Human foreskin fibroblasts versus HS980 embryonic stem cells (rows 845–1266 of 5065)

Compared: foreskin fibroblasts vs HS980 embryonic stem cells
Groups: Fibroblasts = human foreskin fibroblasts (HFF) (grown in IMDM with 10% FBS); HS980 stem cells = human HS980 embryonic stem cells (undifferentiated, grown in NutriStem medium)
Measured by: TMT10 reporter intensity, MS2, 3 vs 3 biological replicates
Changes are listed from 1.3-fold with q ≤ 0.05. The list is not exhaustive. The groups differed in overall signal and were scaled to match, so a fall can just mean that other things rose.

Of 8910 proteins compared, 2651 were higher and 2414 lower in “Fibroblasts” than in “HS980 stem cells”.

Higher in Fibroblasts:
KCNMA1 – Calcium-activated potassium channel subunit alpha-1	3x
FOSL1 – Fos-related antigen 1	3x
MSRB3 – Peptide-methionine (R)-S-oxide reductase	3x
DAP – Death-associated protein 1	3x
S100A13 – Protein S100-A13	3x
RAB11FIP5 – Rab11 family-interacting protein 5	3x
TRADD – Tumor necrosis factor receptor type 1-associated DEATH domain protein	3x
CD151 – CD151 antigen	3x
RETSAT – All-trans-retinol 13,14-reductase	3x
TLN1 – Talin-1	3x
COL2A1 – Collagen alpha-1(II) chain	3x
APOBEC3C – DNA dC->dU-editing enzyme APOBEC-3C	3x
CHST3 – Carbohydrate sulfotransferase 3	3x
TCEAL3/TCEAL6 – Transcription elongation factor A protein-like 3	3x
P4HA1 – Prolyl 4-hydroxylase subunit alpha-1	3x
MAB21L1 – Putative nucleotidyltransferase MAB21L1	3x
WNT5B – Protein Wnt-5b	3x
PDE1C – Dual specificity calcium/calmodulin-dependent 3',5'-cyclic nucleotide phosphodiesterase 1C	3x
CDH13 – Cadherin-13	3x
NR2F2 – COUP transcription factor 2	3x
TYK2 – Non-receptor tyrosine-protein kinase TYK2	3x
PSMB10 – Proteasome subunit beta type-10	3x
FHIP2B – FHF complex subunit HOOK-interacting protein 2B	2.9x
DPP7 – Dipeptidyl peptidase 2	2.9x
RHOBTB3 – Rho-related BTB domain-containing protein 3	2.9x
GLIPR2 – Golgi-associated plant pathogenesis-related protein 1	2.9x
GGACT – Gamma-glutamylaminecyclotransferase	2.9x
LMTK2 – Serine/threonine-protein kinase LMTK2	2.9x
TBL2 – Transducin beta-like protein 2	2.9x
TOR4A – Torsin-4A	2.9x
C11orf68 – UPF0696 protein C11orf68	2.9x
BGN – Biglycan	2.9x
RBMS2 – RNA-binding motif, single-stranded-interacting protein 2	2.9x
WIPF1 – WAS/WASL-interacting protein family member 1	2.9x
RAP1GDS1 – Rap1 GTPase-GDP dissociation stimulator 1	2.9x
SYNE3 – Nesprin-3	2.9x
DCN – Decorin	2.9x
SEC22B – Vesicle-trafficking protein SEC22b	2.9x
TMOD2 – Tropomodulin-2	2.9x
AIFM2 – Ferroptosis suppressor protein 1	2.9x
TPBG – Trophoblast glycoprotein	2.9x
IFI35 – Interferon-induced 35 kDa protein	2.9x
SLC67A1 – Solute carrier family 67 member A1	2.9x
STBD1 – Starch-binding domain-containing protein 1	2.9x
PTX3 – Pentraxin-related protein PTX3	2.9x
ATP8B1 – Phospholipid-transporting ATPase IC	2.9x
CXCL12 – Stromal cell-derived factor 1	2.9x
STK10 – Serine/threonine-protein kinase 10	2.9x
CTIF – CBP80/20-dependent translation initiation factor	2.9x
NFKB1 – Nuclear factor NF-kappa-B p105 subunit	2.9x
TRIM16 – Tripartite motif-containing protein 16	2.9x
SDSL – Serine dehydratase-like	2.9x
PSG5/PSG7/PSG4 – Pregnancy-specific beta-1-glycoprotein 5	2.9x
CAP2 – Adenylyl cyclase-associated protein 2	2.9x
CNTNAP1 – Contactin-associated protein 1	2.9x
SNX9 – Sorting nexin-9	2.9x
PHLDB1 – Pleckstrin homology-like domain family B member 1	2.9x
MOCS2 – Molybdopterin synthase catalytic subunit	2.9x
CCN2 – CCN family member 2	2.9x
RIPOR1 – Rho family-interacting cell polarization regulator 1	2.9x
IRF9 – Interferon regulatory factor 9	2.9x
CTHRC1 – Collagen triple helix repeat-containing protein 1	2.9x
MASP1 – Mannan-binding lectin serine protease 1	2.9x
AXL – Tyrosine-protein kinase receptor UFO	2.9x
ARHGEF17 – Rho guanine nucleotide exchange factor 17	2.9x
CUEDC1 – CUE domain-containing protein 1	2.8x
MRAS – Ras-related protein M-Ras	2.8x
PTGS2 – Prostaglandin G/H synthase 2	2.8x
ALDH8A1 – 2-aminomuconic semialdehyde dehydrogenase	2.8x
TBC1D9 – TBC1 domain family member 9	2.8x
ITGB1 – Integrin beta-1	2.8x
MXRA8 – Matrix remodeling-associated protein 8	2.8x
TRIM36 – E3 ubiquitin-protein ligase TRIM36	2.8x
PURA – Transcriptional activator protein Pur-alpha	2.8x
AK1 – Adenylate kinase isoenzyme 1	2.8x
KANK2 – KN motif and ankyrin repeat domain-containing protein 2	2.8x
TNS2 – Tensin-2	2.8x
PALLD – Palladin	2.8x
POGLUT3 – Protein O-glucosyltransferase 3	2.8x
LNPK – Endoplasmic reticulum junction formation protein lunapark	2.8x
STAM2 – Signal transducing adapter molecule 2	2.8x
TAP2 – Antigen peptide transporter 2	2.8x
FKBP11 – Peptidyl-prolyl cis-trans isomerase FKBP11	2.8x
GNPDA2 – Glucosamine-6-phosphate deaminase 2	2.8x
KIF26B – Kinesin-like protein KIF26B	2.8x
PCDHGA12 – Protocadherin gamma-A12	2.8x
P3H3 – Prolyl 3-hydroxylase 3	2.8x
ERBIN – Erbin	2.8x
SERINC1 – Serine incorporator 1	2.8x
PAM – Peptidyl-glycine alpha-amidating monooxygenase	2.8x
ERO1A – ERO1-like protein alpha	2.8x
NIBAN1 – Protein Niban 1	2.8x
GORASP1 – Golgi reassembly-stacking protein 1	2.8x
GOLGA3 – Golgin subfamily A member 3	2.8x
ARHGAP18 – Rho GTPase-activating protein 18	2.8x
NR3C1 – Glucocorticoid receptor	2.8x
SRGAP1 – SLIT-ROBO Rho GTPase-activating protein 1	2.8x
CRIP2 – Cysteine-rich protein 2	2.8x
GLT8D2 – Glycosyltransferase 8 domain-containing protein 2	2.8x
LRRFIP2 – Leucine-rich repeat flightless-interacting protein 2	2.8x
TMEM181 – Transmembrane protein 181	2.8x
PLIN3 – Perilipin-3	2.8x
LYSMD2 – LysM and putative peptidoglycan-binding domain-containing protein 2	2.8x
PLGRKT – Plasminogen receptor (KT)	2.8x
MYH9 – Myosin-9	2.8x
LRRC8C – Volume-regulated anion channel subunit LRRC8C	2.8x
TMX3 – Protein disulfide-isomerase TMX3	2.8x
INF2 – Inverted formin-2	2.8x
SP140L – Nuclear body protein SP140-like protein	2.8x
ARFGAP3 – ADP-ribosylation factor GTPase-activating protein 3	2.8x
SGSH – N-sulphoglucosamine sulphohydrolase	2.8x
UBASH3B – Ubiquitin-associated and SH3 domain-containing protein B	2.8x
F11 – Coagulation factor XI	2.7x
MVB12B – Multivesicular body subunit 12B	2.7x
EEA1 – Early endosome antigen 1	2.7x
STC2 – Stanniocalcin-2	2.7x
CTSL – Procathepsin L	2.7x
SLC4A4 – Electrogenic sodium bicarbonate cotransporter 1	2.7x
UBA7 – Ubiquitin-like modifier-activating enzyme 7	2.7x
MAP1LC3A – Microtubule-associated protein 1 light chain 3 alpha	2.7x
TMED3 – Transmembrane emp24 domain-containing protein 3	2.7x
CLTB – Clathrin light chain B	2.7x
MICAL2 – [F-actin]-monooxygenase MICAL2	2.7x
VASN – Vasorin	2.7x
TFPI – Tissue factor pathway inhibitor	2.7x
NFASC – Neurofascin	2.7x
FCHSD2 – F-BAR and double SH3 domains protein 2	2.7x
PRRX2 – Paired mesoderm homeobox protein 2	2.7x
ANXA6 – Annexin A6	2.7x
NAT9 – Alpha/beta-tubulin-N-acetyltransferase 9	2.7x
NMNAT1 – Nicotinamide/nicotinic acid mononucleotide adenylyltransferase 1	2.7x
ARPC1B – Actin-related protein 2/3 complex subunit 1B	2.7x
LRP10 – Low-density lipoprotein receptor-related protein 10	2.7x
BCAP29 – B-cell receptor-associated protein 29	2.7x
CASP7 – Caspase-7	2.7x
MXRA5 – Matrix-remodeling-associated protein 5	2.7x
CCDC50 – Coiled-coil domain-containing protein 50	2.7x
ASL – Argininosuccinate lyase	2.7x
SPARC – SPARC	2.7x
HYI – Putative hydroxypyruvate isomerase	2.7x
CCDC93 – Coiled-coil domain-containing protein 93	2.7x
MME – Neprilysin	2.7x
PRKAR1A – cAMP-dependent protein kinase type I-alpha regulatory subunit	2.7x
GPC1 – Glypican-1	2.7x
CAMK1 – Calcium/calmodulin-dependent protein kinase type 1	2.7x
MB – Myoglobin	2.7x
WASHC3 – WASH complex subunit 3	2.7x
TNFRSF10D – Tumor necrosis factor receptor superfamily member 10D	2.7x
CREB3L1 – Cyclic AMP-responsive element-binding protein 3-like protein 1	2.7x
MRGPRF – Mas-related G-protein coupled receptor member F	2.7x
KCTD18 – BTB/POZ domain-containing protein KCTD18	2.7x
NHERF2 – Na(+)/H(+) exchange regulatory cofactor NHE-RF2	2.6x
MDFIC – MyoD family inhibitor domain-containing protein	2.6x
GINM1 – Glycoprotein integral membrane protein 1	2.6x
TRIOBP – TRIO and F-actin-binding protein	2.6x
FHL2 – Four and a half LIM domains protein 2	2.6x
SPRYD7 – SPRY domain-containing protein 7	2.6x
PLCB4 – 1-phosphatidylinositol 4,5-bisphosphate phosphodiesterase beta-4	2.6x
FNDC3B – Fibronectin type III domain-containing protein 3B	2.6x
PALM2AKAP2 – PALM2-AKAP2 fusion protein	2.6x
MAP3K20 – Mitogen-activated protein kinase kinase kinase 20	2.6x
ACYP2 – Acylphosphatase-2	2.6x
DCAF6 – DDB1- and CUL4-associated factor 6	2.6x
PRKACA – cAMP-dependent protein kinase catalytic subunit alpha	2.6x
FGF2 – Fibroblast growth factor 2	2.6x
ANGPT1 – Angiopoietin-1	2.6x
RETREG2 – Reticulophagy regulator 2	2.6x
CEBPD – CCAAT/enhancer-binding protein delta	2.6x
LOXL3 – Lysyl oxidase homolog 3	2.6x
APBA1 – Amyloid-beta A4 precursor protein-binding family A member 1	2.6x
MIEN1 – Migration and invasion enhancer 1	2.6x
FKBP14 – Peptidyl-prolyl cis-trans isomerase FKBP14	2.6x
EFEMP1 – EGF-containing fibulin-like extracellular matrix protein 1	2.6x
ARHGEF12 – Rho guanine nucleotide exchange factor 12	2.6x
CD47 – Leukocyte surface antigen CD47	2.6x
SH3KBP1 – SH3 domain-containing kinase-binding protein 1	2.6x
IDUA – Alpha-L-iduronidase	2.6x
ARHGAP22 – Rho GTPase-activating protein 22	2.6x
CDH6 – Cadherin-6	2.6x
ARMC9 – LisH domain-containing protein ARMC9	2.6x
FBXO4 – F-box only protein 4	2.6x
CLIC1 – Chloride intracellular channel protein 1	2.6x
CYB5R3 – NADH-cytochrome b5 reductase 3	2.6x
ALG3 – Dol-P-Man:Man(5)GlcNAc(2)-PP-Dol alpha-1,3-mannosyltransferase	2.5x
SSX2IP – Afadin- and alpha-actinin-binding protein	2.5x
PPP1R1A – Protein phosphatase 1 regulatory subunit 1A	2.5x
ACADVL – Very long-chain specific acyl-CoA dehydrogenase, mitochondrial	2.5x
MYL9 – Myosin regulatory light polypeptide 9	2.5x
APOL2 – Apolipoprotein L2	2.5x
MAPRE3 – Microtubule-associated protein RP/EB family member 3	2.5x
HABP4 – Intracellular hyaluronan-binding protein 4	2.5x
THBS2 – Thrombospondin-2	2.5x
RASSF1 – Ras association domain-containing protein 1	2.5x
NNT – NAD(P) transhydrogenase, mitochondrial	2.5x
AHR – Aryl hydrocarbon receptor	2.5x
ASAP2 – Arf-GAP with SH3 domain, ANK repeat and PH domain-containing protein 2	2.5x
DNM1 – Dynamin-1	2.5x
CERCAM – Inactive glycosyltransferase 25 family member 3	2.5x
EIF5A2 – Eukaryotic translation initiation factor 5A-2	2.5x
PLEKHB2 – Pleckstrin homology domain-containing family B member 2	2.5x
ENPP2 – Autotaxin	2.5x
PLAT – Tissue-type plasminogen activator	2.5x
CMPK1 – UMP-CMP kinase	2.5x
COLGALT1 – Procollagen galactosyltransferase 1	2.5x
CPPED1 – Serine/threonine-protein phosphatase CPPED1	2.5x
PAMR1 – Inactive serine protease PAMR1	2.5x
PEAK1 – Inactive tyrosine-protein kinase PEAK1	2.5x
ILK – Scaffold protein ILK	2.5x
H6PD – GDH/6PGL endoplasmic bifunctional protein	2.5x
HOOK3 – Protein Hook homolog 3	2.5x
TNFRSF1A – Tumor necrosis factor receptor superfamily member 1A	2.5x

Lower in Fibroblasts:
CDK1 – Cyclin-dependent kinase 1	2.1x
CGN – Cingulin	2.1x
DNAAF2 – Protein kintoun	2.1x
ZC3H8 – Zinc finger CCCH domain-containing protein 8	2.1x
PAICS – Bifunctional phosphoribosylaminoimidazole carboxylase/phosphoribosylaminoimidazole succinocarboxamide synthetase	2.1x
ZNF813 – Zinc finger protein 813	2.1x
FAM136A – Protein FAM136A	2.1x
MYEF2 – Myelin expression factor 2	2.1x
FANCD2 – Fanconi anemia group D2 protein	2x
A0A1W2PRW1	2x
CADM4 – Cell adhesion molecule 4	2x
ATXN7L3 – Ataxin-7-like protein 3	2x
H2AC25/H2AC7/H2AC4 – Histone H2A type 3	2x
ZFAND5 – AN1-type zinc finger protein 5	2x
SMARCD1 – SWI/SNF-related matrix-associated actin-dependent regulator of chromatin subfamily D member 1	2x
THYN1 – Thymocyte nuclear protein 1	2x
CYFIP2 – Cytoplasmic FMR1-interacting protein 2	2x
ORC4 – Origin recognition complex subunit 4	2x
RBM4 – RNA-binding protein 4	2x
IMPA2 – Inositol monophosphatase 2	2x
UNG – Uracil-DNA glycosylase	2x
CEBPZ – CCAAT/enhancer-binding protein zeta	2x
PAGR1 – PAXIP1-associated glutamate-rich protein 1	2x
DLGAP5 – Disks large-associated protein 5	2x
SMARCA5 – SWI/SNF-related matrix-associated actin-dependent regulator of chromatin subfamily A member 5	2x
SKA2 – Spindle and kinetochore-associated protein 2	2x
MIS18BP1 – Mis18-binding protein 1	2x
MED22 – Mediator of RNA polymerase II transcription subunit 22	2x
KIF1A – Kinesin-like protein KIF1A	2x
DDX5 – Probable ATP-dependent RNA helicase DDX5	2x
OARD1 – ADP-ribose glycohydrolase OARD1	2x
ZMYM3 – Zinc finger MYM-type protein 3	2x
KCTD15 – BTB/POZ domain-containing protein KCTD15	2x
IQCB1 – IQ calmodulin-binding motif-containing protein 1	2x
CDCA2 – Cell division cycle-associated protein 2	2x
GEMIN7 – Gem-associated protein 7	2x
AURKA – Aurora kinase A	2x
GINS3 – DNA replication complex GINS protein PSF3	2x
BEND3 – BEN domain-containing protein 3	2x
SFXN2 – Sideroflexin-2	2x
CCNB2 – G2/mitotic-specific cyclin-B2	2x
ORC3 – Origin recognition complex subunit 3	2x
TMEM132B – Transmembrane protein 132B	2x
DTL – Denticleless protein homolog	2x
SOX11 – Transcription factor SOX-11	2x
PNMA8A – Paraneoplastic antigen-like protein 8A	2x
FBXO5 – F-box only protein 5	2x
GJA1 – Gap junction alpha-1 protein	2x
AGRN – Agrin	2x
SSB – Lupus La protein	2x
SLC38A1 – Sodium-coupled neutral amino acid symporter 1	2x
METAP2 – Methionine aminopeptidase 2	2x
ACACA – Acetyl-CoA carboxylase 1	2x
PLEKHG3 – Pleckstrin homology domain-containing family G member 3	2x
SYN1 – Synapsin-1	2x
MGME1 – Mitochondrial genome maintenance exonuclease 1	2x
ORC6 – Origin recognition complex subunit 6	2x
ALDH3A2 – Aldehyde dehydrogenase family 3 member A2	2x
PHF8 – Histone lysine demethylase PHF8	2x
DPF1 – Zinc finger protein neuro-d4	2x
DLG3 – Disks large homolog 3	2x
ILF2 – Interleukin enhancer-binding factor 2	2x
PSAT1 – Phosphoserine aminotransferase	2x
DCX – Neuronal migration protein doublecortin	2x
ZNF431 – Zinc finger protein 431	2x
TPGS2 – Tubulin polyglutamylase complex subunit 2	2x
NUDT15 – Nucleotide triphosphate diphosphatase NUDT15	2x
SMARCAD1 – SWI/SNF-related matrix-associated actin-dependent regulator of chromatin subfamily A containing DEAD/H box 1	2x
BAZ2A – Bromodomain adjacent to zinc finger domain protein 2A	2x
BUB1 – Mitotic checkpoint serine/threonine-protein kinase BUB1	2x
DPH2 – 2-(3-amino-3-carboxypropyl)histidine synthase subunit 2	2x
MASTL – Serine/threonine-protein kinase greatwall	2x
POLR3K – DNA-directed RNA polymerase III subunit RPC10	2x
ZNHIT3 – Zinc finger HIT domain-containing protein 3	2x
SAFB2 – Scaffold attachment factor B2	2x
CDC123 – Translation initiation factor eIF2 assembly protein	2x
ITM2C – Integral membrane protein 2C	2x
ZBTB39 – Zinc finger and BTB domain-containing protein 39	2x
FKBP5 – Peptidyl-prolyl cis-trans isomerase FKBP5	2x
SOX13 – Transcription factor SOX-13	2x
PYGM – Glycogen phosphorylase, muscle form	2x
TEAD4 – Transcriptional enhancer factor TEF-3	2x
RFWD3 – E3 ubiquitin-protein ligase RFWD3	2x
PELI2 – E3 ubiquitin-protein ligase pellino homolog 2	2x
SERPINA3 – Alpha-1-antichymotrypsin	2x
ZMYND8 – Zinc finger MYND-type containing 8	2x
FOXO4 – Forkhead box protein O4	2x
PPAT – Amidophosphoribosyltransferase	2x
MYSM1 – Deubiquitinase MYSM1	2x
CDK2AP1 – Cyclin-dependent kinase 2-associated protein 1	2x
DTWD2 – tRNA-uridine aminocarboxypropyltransferase 2	2x
GGT1/GGT3P/GGT2P – Glutathione hydrolase 1 proenzyme	2x
TIPIN – TIMELESS-interacting protein	2x
EZH2 – Histone-lysine N-methyltransferase EZH2	2x
ATXN7L3B – Ataxin-7-like protein 3B	2x
KIF18A – Kinesin-like protein KIF18A	2x
TSPAN6 – Tetraspanin-6	2x
COX17 – Cytochrome c oxidase copper chaperone	2x
HNRNPAB – Heterogeneous nuclear ribonucleoprotein A/B	2x
H2BC5/H2BC9/H2BC18 – Histone H2B type 1-D	2x
MAD2L1 – Mitotic spindle assembly checkpoint protein MAD2A	2x
PITPNM2 – Membrane-associated phosphatidylinositol transfer protein 2	2x
IGF2BP3 – Insulin-like growth factor 2 mRNA-binding protein 3	2x
TSTD2 – Thiosulfate sulfurtransferase/rhodanese-like domain-containing protein 2	2x
WDR74 – WD repeat-containing protein 74	2x
SEPTIN3 – Neuronal-specific septin-3	2x
CA2 – Carbonic anhydrase 2	2x
AEN – Apoptosis-enhancing nuclease	2x
HSPD1 – 60 kDa heat shock protein, mitochondrial	2x
TICRR – Treslin	2x
ABHD4 – (Lyso)-N-acylphosphatidylethanolamine lipase	2x
FBXL6 – F-box/LRR-repeat protein 6	2x
ZNF217 – Zinc finger protein 217	2x
ZBTB46 – Zinc finger and BTB domain-containing protein 46	2x
CHAF1B – Chromatin assembly factor 1 subunit B	2x
TOB2 – Protein Tob2	2x
UBE2C – Ubiquitin-conjugating enzyme E2 C	2x
NUDT11 – Diphosphoinositol polyphosphate phosphohydrolase 3-beta	1.9x
RMI1 – RecQ-mediated genome instability protein 1	1.9x
ZNF24 – Zinc finger protein 24	1.9x
SLTM – SAFB-like transcription modulator	1.9x
TBC1D8 – TBC1 domain family member 8	1.9x
CA8 – Carbonic anhydrase-related protein	1.9x
UGP2 – UTP--glucose-1-phosphate uridylyltransferase	1.9x
NCL – Nucleolin	1.9x
EPB41L4B – Band 4.1-like protein 4B	1.9x
DPYSL3 – Dihydropyrimidinase-related protein 3	1.9x
MEN1 – Menin	1.9x
MCM7 – DNA replication licensing factor MCM7	1.9x
HAUS1 – HAUS augmin-like complex subunit 1	1.9x
ASF1A – Histone chaperone ASF1A	1.9x
ANKRD40 – Ankyrin repeat domain-containing protein 40	1.9x
SMARCC1 – SWI/SNF complex subunit SMARCC1	1.9x
MAOB – Amine oxidase [flavin-containing] B	1.9x
RASGRF2 – Ras-specific guanine nucleotide-releasing factor 2	1.9x
POLR3B – DNA-directed RNA polymerase III subunit RPC2	1.9x
DBI – Acyl-CoA-binding protein	1.9x
ABHD17B – Alpha/beta hydrolase domain-containing protein 17B	1.9x
TEK – Angiopoietin-1 receptor	1.9x
NOCT – Nocturnin	1.9x
INSR – Insulin receptor	1.9x
CALM3/CALM2/CALM1 – Calmodulin-3	1.9x
SPINT1 – Kunitz-type protease inhibitor 1	1.9x
COBL – Protein cordon-bleu	1.9x
FNBP1L – Formin-binding protein 1-like	1.9x
RAB17 – Ras-related protein Rab-17	1.9x
CBX5 – Chromobox protein homolog 5	1.9x
RPA3 – Replication protein A 14 kDa subunit	1.9x
PGRMC1 – Membrane-associated progesterone receptor component 1	1.9x
DNAJC18 – DnaJ homolog subfamily C member 18	1.9x
LGALS3BP – Galectin-3-binding protein	1.9x
PABPN1 – Polyadenylate-binding protein 2	1.9x
DPYSL5 – Dihydropyrimidinase-related protein 5	1.9x
TCEANC2 – Transcription elongation factor A N-terminal and central domain-containing protein 2	1.9x
HSD17B7 – 3-keto-steroid reductase/17-beta-hydroxysteroid dehydrogenase 7	1.9x
FKBP4 – Peptidyl-prolyl cis-trans isomerase FKBP4	1.9x
CKS2 – Cyclin-dependent kinases regulatory subunit 2	1.9x
PAIP2 – Polyadenylate-binding protein-interacting protein 2	1.9x
TSEN54 – tRNA-splicing endonuclease subunit Sen54	1.9x
NAF1 – H/ACA ribonucleoprotein complex non-core subunit NAF1	1.9x
LPCAT3 – Lysophospholipid acyltransferase 5	1.9x
CBX3 – Chromobox protein homolog 3	1.9x
ACAD8 – Isobutyryl-CoA dehydrogenase, mitochondrial	1.9x
SPIN2B/SPIN2A – Spindlin-2B	1.9x
ATAD5 – ATPase family AAA domain-containing protein 5	1.9x
PQBP1 – Polyglutamine-binding protein 1	1.9x
CORO2A – Coronin-2A	1.9x
KIF20B – Kinesin-like protein KIF20B	1.9x
DZIP3 – E3 ubiquitin-protein ligase DZIP3	1.9x
SDHAF3 – Succinate dehydrogenase assembly factor 3, mitochondrial	1.9x
USP44 – Ubiquitin carboxyl-terminal hydrolase 44	1.9x
ABRAXAS1 – BRCA1-A complex subunit Abraxas 1	1.9x
INCENP – Inner centromere protein	1.9x
NUDT21 – Cleavage and polyadenylation specificity factor subunit 5	1.9x
FANCE – Fanconi anemia group E protein	1.9x
TDP2 – Tyrosyl-DNA phosphodiesterase 2	1.9x
XPO5 – Exportin-5	1.9x
CRISPLD1 – Cysteine-rich secretory protein LCCL domain-containing 1	1.9x
C6orf132 – Uncharacterized protein C6orf132	1.9x
SDC2 – Syndecan-2	1.9x
POLR1G – DNA-directed RNA polymerase I subunit RPA34	1.9x
MORC2 – ATPase MORC2	1.9x
MCM5 – DNA replication licensing factor MCM5	1.9x
DEK – Protein DEK	1.9x
GULP1 – PTB domain-containing engulfment adapter protein 1	1.9x
ZFP82 – Zinc finger protein 82 homolog	1.9x
AGPAT4 – 1-acyl-sn-glycerol-3-phosphate acyltransferase delta	1.9x
MCRIP2 – MAPK regulated corepressor interacting protein 2	1.9x
ZNF286B	1.9x
PAK1 – Serine/threonine-protein kinase PAK 1	1.9x
TAF10 – Transcription initiation factor TFIID subunit 10	1.9x
CDCA8 – Borealin	1.9x
ALG14 – UDP-N-acetylglucosamine transferase subunit ALG14	1.9x
BRD3 – Bromodomain-containing protein 3	1.9x
DSC2 – Desmocollin-2	1.9x
AKAP1 – A-kinase anchor protein 1, mitochondrial	1.9x
ANOS1 – Anosmin-1	1.9x
KDM2B – Lysine-specific demethylase 2B	1.9x
SP4 – Transcription factor Sp4	1.9x
DBNDD1 – Dysbindin domain-containing protein 1	1.9x
EEF1A2 – Elongation factor 1-alpha 2	1.9x
RRP36 – Ribosomal RNA processing protein 36 homolog	1.9x
TCOF1 – Treacle protein	1.9x
JMJD1C – Probable JmjC domain-containing histone demethylation protein 2C	1.9x
PRKAR2B – cAMP-dependent protein kinase type II-beta regulatory subunit	1.9x
H4C1 – Histone H4	1.9x
SEMA6A – Semaphorin-6A	1.9x
LAPTM4B – Lysosomal-associated transmembrane protein 4B	1.9x
NOC2L – Nucleolar complex protein 2 homolog	1.9x
NDUFAF7 – Protein arginine methyltransferase NDUFAF7, mitochondrial	1.9x
PIR – Pirin	1.9x